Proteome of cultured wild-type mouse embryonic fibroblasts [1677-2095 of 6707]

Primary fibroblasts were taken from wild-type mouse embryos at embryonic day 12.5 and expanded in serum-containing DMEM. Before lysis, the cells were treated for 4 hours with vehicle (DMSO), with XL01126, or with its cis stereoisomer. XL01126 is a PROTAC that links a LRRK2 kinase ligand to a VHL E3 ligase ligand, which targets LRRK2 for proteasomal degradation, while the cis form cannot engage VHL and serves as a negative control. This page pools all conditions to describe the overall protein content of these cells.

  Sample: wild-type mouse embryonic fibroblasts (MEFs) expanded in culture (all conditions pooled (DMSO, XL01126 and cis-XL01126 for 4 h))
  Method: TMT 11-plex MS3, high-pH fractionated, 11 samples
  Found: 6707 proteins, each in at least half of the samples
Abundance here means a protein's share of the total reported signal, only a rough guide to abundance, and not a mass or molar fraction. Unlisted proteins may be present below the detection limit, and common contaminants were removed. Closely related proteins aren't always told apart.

  Abcg2 Broad substrate specificity ATP-binding cassette transporter ABCG2 — 110 ppm
  Ccdc22 Coiled-coil domain-containing protein 22 — 110 ppm
  Cog4 Conserved oligomeric Golgi complex subunit 4 — 110 ppm
  Pgam5 Serine/threonine-protein phosphatase PGAM5, mitochondrial — 110 ppm
  Obsl1 Obscurin-like protein 1 — 110 ppm
  Rrs1 Ribosome biogenesis regulatory protein homolog — 110 ppm
  Ndufb5 NADH dehydrogenase [ubiquinone] 1 beta subcomplex subunit 5, mitochondrial — 110 ppm
  Dglucy D-glutamate cyclase, mitochondrial — 110 ppm
  Sumo1 Small ubiquitin-related modifier 1 — 110 ppm
  Ccdc80 Coiled-coil domain-containing protein 80 — 110 ppm
  Ilvbl 2-hydroxyacyl-CoA lyase 2 — 110 ppm
  Pnn Pinin — 110 ppm
  Tenm3 Teneurin-3 — 110 ppm
  Ubfd1 Ubiquitin domain-containing protein UBFD1 — 110 ppm
  Uba5 Ubiquitin-like modifier-activating enzyme 5 — 100 ppm
  Hmox2 Heme oxygenase 2 — 100 ppm
  Vta1 Vacuolar protein sorting-associated protein VTA1 homolog — 100 ppm
  Ppa2 Inorganic pyrophosphatase 2, mitochondrial — 100 ppm
  Lamp1 Lysosome-associated membrane glycoprotein 1 — 100 ppm
  Rnf40 E3 ubiquitin-protein ligase BRE1B — 100 ppm
  Zc2hc1a Zinc finger C2HC domain-containing protein 1A — 100 ppm
  Dhfr Dihydrofolate reductase — 100 ppm
  Slc6a6 Sodium- and chloride-dependent taurine transporter — 100 ppm
  Lsm12 Protein LSM12 — 100 ppm
  Dazap1 DAZ-associated protein 1 — 100 ppm
  Arfgap2 ADP-ribosylation factor GTPase-activating protein 2 — 100 ppm
  Dnajc2 DnaJ homolog subfamily C member 2 — 100 ppm
  Use1 Vesicle transport protein USE1 — 100 ppm
  Prpf31 U4/U6 small nuclear ribonucleoprotein Prp31 — 100 ppm
  Wfs1 Wolframin — 100 ppm
  Mrps27 Small ribosomal subunit protein mS27 — 100 ppm
  Fyco1 FYVE and coiled-coil domain-containing protein 1 — 100 ppm
  Ccdc93 Coiled-coil domain-containing protein 93 — 100 ppm
  Ogfr Opioid growth factor receptor — 100 ppm
  Nudcd1 NudC domain-containing protein 1 — 100 ppm
  Arhgef18 Rho guanine nucleotide exchange factor 18 — 100 ppm
  Pnpt1 Polyribonucleotide nucleotidyltransferase 1, mitochondrial — 100 ppm
  Fkbp15 FK506-binding protein 15 — 100 ppm
  Rps27l Small ribosomal subunit protein eS27-like — 100 ppm
  Skic8 Superkiller complex protein 8 — 100 ppm
  Elac2 Zinc phosphodiesterase ELAC protein 2 — 100 ppm
  Rpl37 Large ribosomal subunit protein eL37 — 100 ppm
  Bub3 Mitotic checkpoint protein BUB3 — 100 ppm
  Rab21 Ras-related protein Rab-21 — 100 ppm
  Znf638 Zinc finger protein 638 — 100 ppm
  Mmp2 72 kDa type IV collagenase — 100 ppm
  Mov10 Putative helicase MOV-10 — 100 ppm
  Rpa1 Replication protein A 70 kDa DNA-binding subunit — 100 ppm
  Arhgap5 Rho GTPase-activating protein 5 — 100 ppm
  Myo18a Unconventional myosin-XVIIIa — 100 ppm
  Enpp1 Ectonucleotide pyrophosphatase/phosphodiesterase family member 1 — 100 ppm
  Carm1 Histone-arginine methyltransferase CARM1 — 100 ppm
  Trip10 Cdc42-interacting protein 4 — 100 ppm
  Akr1b8 Aldose reductase-related protein 2 — 100 ppm
  Psmb2 Proteasome subunit beta type-2 — 100 ppm
  Tfam Transcription factor A, mitochondrial — 100 ppm
  Plbd2 Putative phospholipase B-like 2 — 100 ppm
  Col6a1 Collagen alpha-1(VI) chain — 100 ppm
  Adrm1 Proteasomal ubiquitin receptor ADRM1 — 100 ppm
  Triobp TRIO and F-actin-binding protein — 100 ppm
  Exoc1 Exocyst complex component 1 — 100 ppm
  Vps41 Vacuolar protein sorting-associated protein 41 homolog — 100 ppm
  H2az2/H2az1 Histone H2A.V — 100 ppm
  Ap3m1 AP-3 complex subunit mu-1 — 100 ppm
  Preb Guanine nucleotide-exchange factor SEC12 — 100 ppm
  Nfkb2 Nuclear factor NF-kappa-B p100 subunit — 100 ppm
  Sacs Sacsin — 100 ppm
  Zpr1 Zinc finger protein ZPR1 — 100 ppm
  Ctps2 CTP synthase 2 — 100 ppm
  Pgrmc1 Membrane-associated progesterone receptor component 1 — 100 ppm
  Hip1 Huntingtin-interacting protein 1 — 100 ppm
  G3bp2 Ras GTPase-activating protein-binding protein 2 — 100 ppm
  Sap18 Histone deacetylase complex subunit SAP18 — 100 ppm
  Mcu Calcium uniporter protein, mitochondrial — 100 ppm
  Pepd Xaa-Pro dipeptidase — 100 ppm
  Srgap2 SLIT-ROBO Rho GTPase-activating protein 2 — 100 ppm
  Nxf1 Nuclear RNA export factor 1 — 100 ppm
  Eif2b2 Translation initiation factor eIF2B subunit beta — 100 ppm
  Mmp14 Matrix metalloproteinase-14 — 100 ppm
  Rbm12 RNA-binding protein 12 — 100 ppm
  Mycbp2 E3 ubiquitin-protein ligase MYCBP2 — 99 ppm
  Srsf2 Serine/arginine-rich splicing factor 2 — 99 ppm
  Serpinb8 Serpin B8 — 99 ppm
  Wdr11 WD repeat-containing protein 11 — 99 ppm
  Pycr2 Pyrroline-5-carboxylate reductase 2 — 99 ppm
  Dctn4 Dynactin subunit 4 — 99 ppm
  Qdpr Dihydropteridine reductase — 99 ppm
  Myo6 Unconventional myosin-VI — 99 ppm
  Impa1 Inositol monophosphatase 1 — 99 ppm
  Ppp2r5c Serine/threonine-protein phosphatase 2A 56 kDa regulatory subunit gamma isoform — 99 ppm
  Dlgap4 Disks large-associated protein 4 — 99 ppm
  Larp7 La-related protein 7 — 99 ppm
  Prepl Prolyl endopeptidase-like — 99 ppm
  Dab2ip Disabled homolog 2-interacting protein — 98 ppm
  Larp1 La-related protein 1 — 98 ppm
  Cdc42bpa Serine/threonine-protein kinase MRCK alpha — 98 ppm
  Mapkapk2 MAP kinase-activated protein kinase 2 — 98 ppm
  Rbm26 RNA-binding protein 26 — 98 ppm
  Sumo2 Small ubiquitin-related modifier 2 — 98 ppm
  Tnpo3 Transportin-3 — 98 ppm
  Pum2 Pumilio homolog 2 — 98 ppm
  Pdcl3 Phosducin-like protein 3 — 98 ppm
  Clpx ATP-dependent clpX-like chaperone, mitochondrial — 98 ppm
  Pofut1 GDP-fucose protein O-fucosyltransferase 1 — 98 ppm
  Glb1 Beta-galactosidase — 98 ppm
  Gnb2 Guanine nucleotide-binding protein G(I)/G(S)/G(T) subunit beta-2 — 98 ppm
  Hs6st2 Heparan-sulfate 6-O-sulfotransferase 2 — 98 ppm
  Eloc Elongin-C — 98 ppm
  Cdc23 Cell division cycle protein 23 homolog — 97 ppm
  Ftl1 Ferritin light chain 1 — 97 ppm
  Poglut2 Protein O-glucosyltransferase 2 — 97 ppm
  Nup88 Nuclear pore complex protein Nup88 — 97 ppm
  Cog3 Conserved oligomeric Golgi complex subunit 3 — 97 ppm
  Pawr PRKC apoptosis WT1 regulator protein — 97 ppm
  Ldlr Low-density lipoprotein receptor — 97 ppm
  Nup107 Nuclear pore complex protein Nup107 — 97 ppm
  Naca Nascent polypeptide-associated complex subunit alpha — 97 ppm
  Trim32 E3 ubiquitin-protein ligase TRIM32 — 97 ppm
  Tsr1 Pre-rRNA-processing protein TSR1 homolog — 97 ppm
  Trim56 E3 ubiquitin-protein ligase TRIM56 — 97 ppm
  Ogt UDP-N-acetylglucosamine--peptide N-acetylglucosaminyltransferase 110 kDa subunit — 97 ppm
  Gigyf2 GRB10-interacting GYF protein 2 — 97 ppm
  Emd Emerin — 96 ppm
  Map2k2 Dual specificity mitogen-activated protein kinase kinase 2 — 96 ppm
  Creld2 Protein disulfide isomerase Creld2 — 96 ppm
  Memo1 Protein MEMO1 — 96 ppm
  Cpsf6 Cleavage and polyadenylation specificity factor subunit 6 — 96 ppm
  Exoc2 Exocyst complex component 2 — 96 ppm
  Rps12 Small ribosomal subunit protein eS12 — 96 ppm
  Dhrs4 Dehydrogenase/reductase SDR family member 4 — 96 ppm
  Tmlhe Trimethyllysine dioxygenase, mitochondrial — 96 ppm
  Snw1 SNW domain-containing protein 1 — 96 ppm
  Mrpl9 Large ribosomal subunit protein bL9m — 96 ppm
  Igf1r Insulin-like growth factor 1 receptor — 96 ppm
  Xrn2 5'-3' exoribonuclease 2 — 95 ppm
  Gps1 COP9 signalosome complex subunit 1 — 95 ppm
  Ufsp2 Ufm1-specific protease 2 — 95 ppm
  Igfbp7 Insulin-like growth factor-binding protein 7 — 95 ppm
  Camk1 Calcium/calmodulin-dependent protein kinase type 1 — 95 ppm
  Nxn Nucleoredoxin — 95 ppm
  U2surp U2 snRNP-associated SURP motif-containing protein — 95 ppm
  Ctsl Procathepsin L — 95 ppm
  Dhx36 ATP-dependent DNA/RNA helicase DHX36 — 95 ppm
  Mapre3 Microtubule-associated protein RP/EB family member 3 — 95 ppm
  Lrrc57 Leucine-rich repeat-containing protein 57 — 95 ppm
  Uap1 UDP-N-acetylhexosamine pyrophosphorylase — 95 ppm
  Arhgdib Rho GDP-dissociation inhibitor 2 — 95 ppm
  Acsf2 Medium-chain acyl-CoA ligase ACSF2, mitochondrial — 95 ppm
  Ppm1a Protein phosphatase 1A — 95 ppm
  Dcps m7GpppX diphosphatase — 95 ppm
  Pcm1 Pericentriolar material 1 protein — 94 ppm
  Dicer1 Endoribonuclease Dicer — 94 ppm
  Rtn3 Reticulon-3 — 94 ppm
  Rhog Rho-related GTP-binding protein RhoG — 94 ppm
  Kif1c Kinesin-like protein KIF1C — 94 ppm
  Nipsnap2 Protein NipSnap homolog 2 — 94 ppm
  Mms19 MMS19 nucleotide excision repair protein homolog — 94 ppm
  Nup160 Nuclear pore complex protein Nup160 — 94 ppm
  Fads2 Acyl-CoA 6-desaturase — 94 ppm
  Pds5a Sister chromatid cohesion protein PDS5 homolog A — 94 ppm
  Tor1b Torsin-1B — 94 ppm
  Pafah1b3 Platelet-activating factor acetylhydrolase IB subunit alpha1 — 94 ppm
  Hmgcl Hydroxymethylglutaryl-CoA lyase, mitochondrial — 94 ppm
  Pard3 Partitioning defective 3 homolog — 94 ppm
  Cobll1 Cordon-bleu protein-like 1 — 93 ppm
  Atg7 Ubiquitin-like modifier-activating enzyme ATG7 — 93 ppm
  Cog7 Conserved oligomeric Golgi complex subunit 7 — 93 ppm
  Pkn2 Serine/threonine-protein kinase N2 — 93 ppm
  Naxd ATP-dependent (S)-NAD(P)H-hydrate dehydratase — 93 ppm
  Bod1l Biorientation of chromosomes in cell division protein 1-like 1 — 93 ppm
  Minpp1 Multiple inositol polyphosphate phosphatase 1 — 93 ppm
  Hmox1 Heme oxygenase 1 — 93 ppm
  Ccar2 Cell cycle and apoptosis regulator protein 2 — 93 ppm
  Ctsb Cathepsin B — 93 ppm
  Tpp1 Tripeptidyl-peptidase 1 — 92 ppm
  Gfus GDP-L-fucose synthase — 92 ppm
  Mia2 Melanoma inhibitory activity protein 2 — 92 ppm
  Lss Lanosterol synthase — 92 ppm
  Tmx1 Thioredoxin-related transmembrane protein 1 — 92 ppm
  Prkag1 5'-AMP-activated protein kinase subunit gamma-1 — 92 ppm
  Smg1 Serine/threonine-protein kinase SMG1 — 92 ppm
  Mrpl12 Large ribosomal subunit protein bL12m — 92 ppm
  Pals2 Protein PALS2 — 92 ppm
  Pip4p2 Type 2 phosphatidylinositol 4,5-bisphosphate 4-phosphatase — 92 ppm
  Snu13 NHP2-like protein 1 — 92 ppm
  Wdr12 Ribosome biogenesis protein WDR12 — 92 ppm
  Ano1 Anoctamin-1 — 92 ppm
  Slc38a10 Solute carrier family 38 member 10 — 91 ppm
  Mogs Mannosyl-oligosaccharide glucosidase — 91 ppm
  Oga Protein O-GlcNAcase — 91 ppm
  Isoc2a Isochorismatase domain-containing protein 2A — 91 ppm
  Usp19 Ubiquitin carboxyl-terminal hydrolase 19 — 91 ppm
  Cpox Oxygen-dependent coproporphyrinogen-III oxidase, mitochondrial — 91 ppm
  Exoc6b Exocyst complex component 6B — 91 ppm
  Prp4k Serine/threonine-protein kinase PRP4 homolog — 91 ppm
  Pspc1 Paraspeckle component 1 — 91 ppm
  Eif2b1 Translation initiation factor eIF2B subunit alpha — 91 ppm
  Pon3 Serum paraoxonase/lactonase 3 — 91 ppm
  Bag5 BAG family molecular chaperone regulator 5 — 91 ppm
  Nhlrc2 NHL repeat-containing protein 2 — 91 ppm
  Krr1 KRR1 small subunit processome component homolog — 91 ppm
  Emilin1 EMILIN-1 — 91 ppm
  Osbpl9 Oxysterol-binding protein-related protein 9 — 91 ppm
  Ap2s1 AP-2 complex subunit sigma — 91 ppm
  Septin10 Septin-10 — 91 ppm
  Tanc1 Protein TANC1 — 91 ppm
  Pea15 Astrocytic phosphoprotein PEA-15 — 91 ppm
  Septin8 Septin-8 — 91 ppm
  Dus3l tRNA-dihydrouridine(47) synthase [NAD(P)(+)]-like — 91 ppm
  Parp1 Poly [ADP-ribose] polymerase 1 — 90 ppm
  Syap1 Synapse-associated protein 1 — 90 ppm
  Abcb10 ATP-binding cassette sub-family B member 10, mitochondrial — 90 ppm
  Fkbp14 Peptidyl-prolyl cis-trans isomerase FKBP14 — 90 ppm
  Jak1 Tyrosine-protein kinase JAK1 — 90 ppm
  Dbt Lipoamide acyltransferase component of branched-chain alpha-keto acid dehydrogenase complex, mitochondrial — 90 ppm
  Rpl34 Large ribosomal subunit protein eL34 — 90 ppm
  Zranb2 Zinc finger Ran-binding domain-containing protein 2 — 90 ppm
  Ybx1 Y-box-binding protein 1 — 90 ppm
  Ccdc102a Coiled-coil domain-containing protein 102A — 90 ppm
  Gnpnat1 Glucosamine 6-phosphate N-acetyltransferase — 90 ppm
  Sqor Sulfide:quinone oxidoreductase, mitochondrial — 90 ppm
  Ubr2 E3 ubiquitin-protein ligase UBR2 — 90 ppm
  Hars2 Histidine--tRNA ligase, mitochondrial — 90 ppm
  Ddx27 Probable ATP-dependent RNA helicase DDX27 — 90 ppm
  Dap3 Small ribosomal subunit protein mS29 — 90 ppm
  Cnpy4 Protein canopy homolog 4 — 89 ppm
  Cdk5rap3 CDK5 regulatory subunit-associated protein 3 — 89 ppm
  Larp4b La-related protein 4B — 89 ppm
  Trappc3 Trafficking protein particle complex subunit 3 — 89 ppm
  Trim47 E3 ubiquitin-protein ligase TRIM47 — 89 ppm
  Mpi Mannose-6-phosphate isomerase — 89 ppm
  Praf2 PRA1 family protein 2 — 89 ppm
  Serpinf1 Pigment epithelium-derived factor — 89 ppm
  Aldh1a3 Retinaldehyde dehydrogenase 3 — 89 ppm
  Prpf3 U4/U6 small nuclear ribonucleoprotein Prp3 — 89 ppm
  Casp3 Caspase-3 — 89 ppm
  Enah Protein enabled homolog — 89 ppm
  Ctsh Pro-cathepsin H — 89 ppm
  Dynll2 Dynein light chain 2, cytoplasmic — 89 ppm
  Copz1 Coatomer subunit zeta-1 — 89 ppm
  Scrib Protein scribble homolog — 89 ppm
  Golph3 Golgi phosphoprotein 3 — 88 ppm
  Cbr3 Carbonyl reductase [NADPH] 3 — 88 ppm
  Gna11 Guanine nucleotide-binding protein subunit alpha-11 — 88 ppm
  Plgrkt Plasminogen receptor (KT) — 88 ppm
  Mrpl15 Large ribosomal subunit protein uL15m — 88 ppm
  Q6PIU9 Uncharacterized protein FLJ45252 homolog — 88 ppm
  Poldip3 Polymerase delta-interacting protein 3 — 88 ppm
  Eif2d Eukaryotic translation initiation factor 2D — 88 ppm
  Limch1 LIM and calponin homology domains-containing protein 1 — 88 ppm
  Copg2 Coatomer subunit gamma-2 — 88 ppm
  Ltbp2 Latent-transforming growth factor beta-binding protein 2 — 88 ppm
  Skp1 S-phase kinase-associated protein 1 — 88 ppm
  Noc3l Nucleolar complex protein 3 homolog — 88 ppm
  Atp5me ATP synthase F(0) complex subunit e, mitochondrial — 88 ppm
  Get3 ATPase GET3 — 88 ppm
  Rer1 Protein RER1 — 88 ppm
  Ndufs6 NADH dehydrogenase [ubiquinone] iron-sulfur protein 6, mitochondrial — 88 ppm
  Cryz Quinone oxidoreductase — 88 ppm
  Sh3bp1 SH3 domain-binding protein 1 — 88 ppm
  S100a10 Protein S100-A10 — 88 ppm
  Thy1 Thy-1 membrane glycoprotein — 88 ppm
  Hmga2 High mobility group protein HMGI-C — 88 ppm
  Ppp1r21 Protein phosphatase 1 regulatory subunit 21 — 87 ppm
  Psph Phosphoserine phosphatase — 87 ppm
  Ankle2 Ankyrin repeat and LEM domain-containing protein 2 — 87 ppm
  Sart3 Spliceosome associated factor 3, U4/U6 recycling protein — 87 ppm
  Pccb Propionyl-CoA carboxylase beta chain, mitochondrial — 87 ppm
  Rprd1b Regulation of nuclear pre-mRNA domain-containing protein 1B — 87 ppm
  Ubtf Nucleolar transcription factor 1 — 87 ppm
  Srsf10 Serine/arginine-rich splicing factor 10 — 87 ppm
  Bax Apoptosis regulator BAX — 87 ppm
  Cyc1 Cytochrome c1, heme protein, mitochondrial — 87 ppm
  Csk Tyrosine-protein kinase CSK — 87 ppm
  Mtch2 Mitochondrial carrier homolog 2 — 87 ppm
  Cox4i1 Cytochrome c oxidase subunit 4 isoform 1, mitochondrial — 87 ppm
  Setd7 Histone-lysine N-methyltransferase SETD7 — 87 ppm
  Mgll Monoglyceride lipase — 87 ppm
  Rfc4 Replication factor C subunit 4 — 87 ppm
  Ist1 IST1 homolog — 87 ppm
  Cdk11b Cyclin-dependent kinase 11B — 87 ppm
  Wasf2 Actin-binding protein WASF2 — 87 ppm
  Eif4a2 Eukaryotic initiation factor 4A-II — 86 ppm
  Gne Bifunctional UDP-N-acetylglucosamine 2-epimerase/N-acetylmannosamine kinase — 86 ppm
  Galk2 N-acetylgalactosamine kinase — 86 ppm
  Pkn1 Serine/threonine-protein kinase N1 — 86 ppm
  Gatd3 Glutamine amidotransferase-like class 1 domain-containing protein 3, mitochondrial — 86 ppm
  Eif2b4 Translation initiation factor eIF2B subunit delta — 86 ppm
  Wdr43 WD repeat-containing protein 43 — 86 ppm
  Poldip2 Polymerase delta-interacting protein 2 — 86 ppm
  Ctu1 Cytoplasmic tRNA 2-thiolation protein 1 — 86 ppm
  Nat10 RNA cytidine acetyltransferase — 86 ppm
  Htt Huntingtin — 86 ppm
  Sel1l Protein sel-1 homolog 1 — 86 ppm
  Aif1l Allograft inflammatory factor 1-like — 86 ppm
  Lama5 Laminin subunit alpha-5 — 86 ppm
  Slc4a7 Sodium bicarbonate cotransporter 3 — 86 ppm
  Ythdf2 YTH domain-containing family protein 2 — 86 ppm
  Decr1 2,4-dienoyl-CoA reductase [(3E)-enoyl-CoA-producing], mitochondrial — 86 ppm
  Alyref THO complex subunit 4 — 85 ppm
  Rhot1 Mitochondrial Rho GTPase 1 — 85 ppm
  Twf2 Twinfilin-2 — 85 ppm
  Gnl2 Nucleolar GTP-binding protein 2 — 85 ppm
  Sos1 Son of sevenless homolog 1 — 85 ppm
  Ampd2 AMP deaminase 2 — 85 ppm
  Mdp1 Magnesium-dependent phosphatase 1 — 85 ppm
  Mpdz Multiple PDZ domain protein — 85 ppm
  Sulf1 Extracellular sulfatase Sulf-1 — 85 ppm
  Rasa3 Ras GTPase-activating protein 3 — 85 ppm
  Ubxn1 UBX domain-containing protein 1 — 85 ppm
  Anapc5 Anaphase-promoting complex subunit 5 — 85 ppm
  Pxn Paxillin — 85 ppm
  Trim3 Tripartite motif-containing protein 3 — 85 ppm
  Erap1 Endoplasmic reticulum aminopeptidase 1 — 85 ppm
  Irf3 Interferon regulatory factor 3 — 84 ppm
  Itgb3 Integrin beta-3 — 84 ppm
  Alg2 Alpha-1,3/1,6-mannosyltransferase ALG2 — 84 ppm
  Clip2 CAP-Gly domain-containing linker protein 2 — 84 ppm
  Ube2z Ubiquitin-conjugating enzyme E2 Z — 84 ppm
  Map2k3 Dual specificity mitogen-activated protein kinase kinase 3 — 84 ppm
  Timm50 Mitochondrial import inner membrane translocase subunit TIM50 — 84 ppm
  Sh3bgrl3 SH3 domain-binding glutamic acid-rich-like protein 3 — 84 ppm
  Ubr5 E3 ubiquitin-protein ligase UBR5 — 84 ppm
  Stard3 StAR-related lipid transfer protein 3 — 84 ppm
  Fech Ferrochelatase, mitochondrial — 84 ppm
  Tm9sf3 Transmembrane 9 superfamily member 3 — 84 ppm
  Sri Sorcin — 84 ppm
  Arhgef12 Rho guanine nucleotide exchange factor 12 — 84 ppm
  Lactb2 Endoribonuclease LACTB2 — 84 ppm
  Lztfl1 Leucine zipper transcription factor-like protein 1 — 84 ppm
  Ptgr3 Prostaglandin reductase-3 — 84 ppm
  Rigi Antiviral innate immune response receptor RIG-I — 84 ppm
  Ppp2r5e Serine/threonine-protein phosphatase 2A 56 kDa regulatory subunit epsilon isoform — 84 ppm
  Btf3l4 Transcription factor BTF3 homolog 4 — 84 ppm
  M6pr Cation-dependent mannose-6-phosphate receptor — 84 ppm
  Sec23b Protein transport protein Sec23B — 84 ppm
  Tom1 Target of Myb1 membrane trafficking protein — 83 ppm
  Rap2b Ras-related protein Rap-2b — 83 ppm
  Afg2a ATPase family gene 2 protein homolog A — 83 ppm
  Shc1 SHC-transforming protein 1 — 83 ppm
  Hspa14 Heat shock 70 kDa protein 14 — 83 ppm
  Arglu1 Arginine and glutamate-rich protein 1 — 83 ppm
  Ptpn1 Tyrosine-protein phosphatase non-receptor type 1 — 83 ppm
  Sltm SAFB-like transcription modulator — 83 ppm
  Kif4 Chromosome-associated kinesin KIF4 — 83 ppm
  Dnajc7 DnaJ homolog subfamily C member 7 — 83 ppm
  Uqcrb Cytochrome b-c1 complex subunit 7 — 83 ppm
  Wdr6 tRNA (34-2'-O)-methyltransferase regulator WDR6 — 83 ppm
  Fxr2 RNA-binding protein FXR2 — 83 ppm
  Rpap3 RNA polymerase II-associated protein 3 — 83 ppm
  Man2b2 Epididymis-specific alpha-mannosidase — 83 ppm
  Slc7a6 Y+L amino acid transporter 2 — 83 ppm
  Jpt2 Jupiter microtubule associated homolog 2 — 83 ppm
  Sfxn1 Sideroflexin-1 — 83 ppm
  Acot13 Acyl-coenzyme A thioesterase 13 — 83 ppm
  Stx18 Syntaxin-18 — 83 ppm
  Raver1 Ribonucleoprotein PTB-binding 1 — 82 ppm
  Me2 NAD-dependent malic enzyme, mitochondrial — 82 ppm
  Lig1 DNA ligase 1 — 82 ppm
  Grhpr Glyoxylate reductase/hydroxypyruvate reductase — 82 ppm
  Gys1 Glycogen [starch] synthase, muscle — 82 ppm
  Bag1 BAG family molecular chaperone regulator 1 — 82 ppm
  Cip2a Protein CIP2A — 82 ppm
  Chp1 Calcineurin B homologous protein 1 — 82 ppm
  Srp14 Signal recognition particle 14 kDa protein — 82 ppm
  Ube3c Ubiquitin-protein ligase E3C — 82 ppm
  Ndufa8 NADH dehydrogenase [ubiquinone] 1 alpha subcomplex subunit 8 — 82 ppm
  Agk Acylglycerol kinase, mitochondrial — 82 ppm
  Utp20 Small subunit processome component 20 homolog — 82 ppm
  Papola Poly(A) polymerase alpha — 82 ppm
  Man1a2 Mannosyl-oligosaccharide 1,2-alpha-mannosidase IB — 82 ppm
  Vps25 Vacuolar protein-sorting-associated protein 25 — 82 ppm
  Micall2 MICAL-like protein 2 — 81 ppm
  Pdpk1 3-phosphoinositide-dependent protein kinase 1 — 81 ppm
  Far1 Fatty acyl-CoA reductase 1 — 81 ppm
  Mtarc2 Mitochondrial amidoxime reducing component 2 — 81 ppm
  Dnajc11 DnaJ homolog subfamily C member 11 — 81 ppm
  Nt5c3b 7-methylguanosine phosphate-specific 5'-nucleotidase — 81 ppm
  Ano6 Anoctamin-6 — 81 ppm
  Nup37 Nucleoporin Nup37 — 81 ppm
  Gnl1 Guanine nucleotide-binding protein-like 1 — 81 ppm
  Nufip2 FMR1-interacting protein NUFIP2 — 81 ppm
  Ahctf1 Protein ELYS — 81 ppm
  Gstm1 Glutathione S-transferase Mu 1 — 80 ppm
  Eno3 Beta-enolase — 80 ppm
  Ccdc88a Girdin — 80 ppm
  Ercc6l DNA excision repair protein ERCC-6-like — 80 ppm
  Ikbkg NF-kappa-B essential modulator — 80 ppm
  Ociad1 OCIA domain-containing protein 1 — 80 ppm
  Wdr18 WD repeat-containing protein 18 — 80 ppm
  Usp8 Ubiquitin carboxyl-terminal hydrolase 8 — 80 ppm
  Anapc7 Anaphase-promoting complex subunit 7 — 80 ppm
  S100a4 Protein S100-A4 — 80 ppm
  Mad2l1 Mitotic spindle assembly checkpoint protein MAD2A — 80 ppm
  Tsnax Translin-associated protein X — 80 ppm
  Tex10 Testis-expressed protein 10 — 80 ppm
  Crip2 Cysteine-rich protein 2 — 80 ppm
  Pkd2 Polycystin-2 — 80 ppm
  Jph2 Junctophilin-2 — 80 ppm
  Acot2 Acyl-coenzyme A thioesterase 2, mitochondrial — 80 ppm
  Ankrd44 Serine/threonine-protein phosphatase 6 regulatory ankyrin repeat subunit B — 80 ppm
  Cask Peripheral plasma membrane protein CASK — 79 ppm
  Mri1 Methylthioribose-1-phosphate isomerase — 79 ppm
  Tmod1 Tropomodulin-1 — 79 ppm
  Akr7a2 Aflatoxin B1 aldehyde reductase member 2 — 79 ppm
  Nsdhl Sterol-4-alpha-carboxylate 3-dehydrogenase, decarboxylating — 79 ppm
  Bola2 BolA-like protein 2 — 79 ppm
  Cstf3 Cleavage stimulation factor subunit 3 — 79 ppm
  Tkfc Triokinase/FMN cyclase — 79 ppm
  Cog2 Conserved oligomeric Golgi complex subunit 2 — 79 ppm
  Pon2 Serum paraoxonase/arylesterase 2 — 79 ppm
  Ube2i SUMO-conjugating enzyme UBC9 — 79 ppm
  Stub1 E3 ubiquitin-protein ligase CHIP — 79 ppm
  Cisd2 CDGSH iron-sulfur domain-containing protein 2 — 79 ppm
  Rabgef1 Rab5 GDP/GTP exchange factor — 79 ppm
  Erlec1 Endoplasmic reticulum lectin 1 — 79 ppm
  Cog6 Conserved oligomeric Golgi complex subunit 6 — 78 ppm
  Rabep2 Rab GTPase-binding effector protein 2 — 78 ppm
  Pabpn1 Polyadenylate-binding protein 2 — 78 ppm